## SCO (Yeast Suppressor of Cytochrome Oxidase deficiency) homolog (sco-1), Caenorhabditis elegans [Q17557]

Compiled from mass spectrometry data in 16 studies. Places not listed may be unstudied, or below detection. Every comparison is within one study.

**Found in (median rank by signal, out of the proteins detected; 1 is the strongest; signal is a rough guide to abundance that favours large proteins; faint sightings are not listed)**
- whole animal	no. 1300 of 5500 (2 studies, 1200 to 1500)
- gonad	no. 1200 of 2500 (1 study)
- young adult	no. 1800 of 5200 (2 studies, 1700 to 1800)
- whole body	no. 1800 of 5100 (4 studies, 540 to 2200)
- larva	no. 1400 of 3300 (1 study)
- whole organism	no. 1700 of 4500 (5 studies, 1100 to 2200)
- dauer larva	no. 1500 of 3100 (1 study)
- intestine	no. 1300 of 2100 (1 study)

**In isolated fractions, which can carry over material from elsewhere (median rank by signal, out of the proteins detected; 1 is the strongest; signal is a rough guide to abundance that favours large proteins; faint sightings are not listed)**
- whole animal, polysomes	no. 610 of 2900 (1 study)

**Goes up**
- tif-1A RNAi vs control RNAi at adult day 12 — whole adult Caenorhabditis elegans worms fed E. coli HT115 — 1.8x (n=5)

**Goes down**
- day 6 vs day 0, wild type — insoluble protein aggregates from Caenorhabditis elegans — 1.9x (n=3)
- day 15 vs day 1 of adulthood, wild type — whole adult C. elegans worms — 1.6x (n=4)